**Phosphatidylcholine and phosphatidylinositol species in white abdominal fat of Scd1-defective versus wild-type mice**

Stearoyl-CoA desaturase 1 (SCD1) inserts a cis double bond at carbon 9 of palmitoyl- and stearoyl-CoA, producing palmitoleate (16:1) and oleate (18:1). Mice homozygous for the Scd1 ab-2J allele carry an in-frame stop codon in exon 2 and lack functional SCD1. Phosphatidylcholine (PC) and phosphatidylinositol (PI) species were measured by targeted LC-MS/MS in white abdominal fat of these mutants and of wild-type males at 6 weeks of age.

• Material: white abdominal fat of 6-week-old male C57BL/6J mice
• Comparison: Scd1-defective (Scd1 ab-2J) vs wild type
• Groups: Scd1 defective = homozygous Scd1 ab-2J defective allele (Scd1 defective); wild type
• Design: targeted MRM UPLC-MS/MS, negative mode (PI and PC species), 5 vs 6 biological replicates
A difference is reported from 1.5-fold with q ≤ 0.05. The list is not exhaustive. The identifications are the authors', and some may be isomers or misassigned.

Of 44 compounds tested, 5 were higher and 24 lower in “Scd1 defective” than in “wild type”.

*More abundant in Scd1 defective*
• PI 18:0_22:5; 3×, 5/5 agree
• PC 18:0_22:5; 2.3×, 5/5 agree
• PC 18:0_18:2; 1.9×, 5/5 agree
• PC 18:0_22:6; 1.7×, 5/5 agree
• PI 18:0_18:2; 1.6×, 5/5 agree

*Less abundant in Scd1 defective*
• PC 16:1_18:1; 17×, 5/5 agree
• PC 16:0_16:1; 11×, 5/5 agree
• PI 18:1_18:1; 8.4×, 5/5 agree
• PI 16:1_18:1; 8.1×, 2/2 agree
• PC 16:1_20:4; 7.9×, 5/5 agree
• PC 18:1_20:3; 7.1×, 5/5 agree
• PC 18:1_20:4; 6.6×, 5/5 agree
• PC 18:1_18:1; 4.9×, 5/5 agree
• PC 18:1_22:4; 4.8×, 5/5 agree
• PI 18:1_18:2; 4.4×, 5/5 agree
• PI 18:1_20:4; 4.4×, 5/5 agree
• PI 16:0_16:0; 4.2×, 5/5 agree
• PI 18:1_22:4; 4.1×, 3/3 agree
• PI 18:1_20:3; 3.6×, 5/5 agree
• PC 16:0_22:4; 2.9×, 5/5 agree
• PI 16:0_20:4; 2.8×, 5/5 agree
• PC 18:1_22:6; 2.5×, 5/5 agree
• PC 16:0_20:4; 2.5×, 5/5 agree
• PC 18:1_18:2; 2.4×, 5/5 agree
• PC 16:0_18:1; 2.3×, 5/5 agree
• PC 16:0_20:3; 2.2×, 5/5 agree
• PI 16:0_20:3; 2×, 5/5 agree
• PC 16:0_16:0; 1.8×, 5/5 agree
• PC 18:0_20:4; 1.6×, 5/5 agree

Species with a 16:1 or 18:1 chain dominate the losses, such as PC 16:1_18:1 (down 17.5-fold) and PI 18:1_18:1 (down 8.4-fold). PI 18:1_18:1 is the species the study proposes as an SCD1-derived signalling lipid. The gains fall on species that pair stearate (18:0) with linoleate or very-long polyunsaturated chains, for example PI 18:0_22:5 (up 3-fold).